**Vitis vinifera VIT_08s0058g01360 EGF_CA domain-containing protein**

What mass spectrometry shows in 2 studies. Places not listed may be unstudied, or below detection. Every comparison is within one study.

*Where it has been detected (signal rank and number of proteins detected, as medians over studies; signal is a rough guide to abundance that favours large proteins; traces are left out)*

• leaf petiole (Vitis vinifera with Grapevine red blotch virus) | rank 460 of 4000 (1 study)
• leaf petiole | rank 500 of 3900 (1 study)
• berry mesocarp | rank 810 of 1400 (1 study)

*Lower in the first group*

• berry mesocarp of Niagara Rosada grapevine | post-veraison vs pre-veraison | 7.2× (n=3)
• berry mesocarp of Niagara Rosada grapevine | post-veraison vs veraison | 4.8× (n=3)